cpsmb7 Proteasome subunit beta, Gallus gallus

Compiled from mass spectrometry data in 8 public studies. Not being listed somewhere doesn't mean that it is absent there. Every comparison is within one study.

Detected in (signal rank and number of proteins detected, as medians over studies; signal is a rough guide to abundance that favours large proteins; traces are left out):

chondrogenic micromass culture; no. 430 of 5900 (1 study)
brain; no. 630 of 6300 (1 study)
liver; no. 670 of 5300 (1 study)
DT40 cells; no. 890 of 5100 (2 studies, 860 to 920)
midbrain; no. 1000 of 5800 (1 study)
bursa of Fabricius (Gallus gallus with Reticuloendotheliosis virus); no. 1700 of 5600 (1 study)
embryonic fibroblasts; no. 1200 of 2300 (1 study)

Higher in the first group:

chondrogenic micromass cultures from chicken embryonic limb bud chondroprogenitor cells; day 15 vs day 1 of chondrogenic culture: 1.6× (n=3)
chondrogenic micromass cultures from chicken embryonic limb bud chondroprogenitor cells; day 6 vs day 1 of chondrogenic culture: 1.6× (n=3)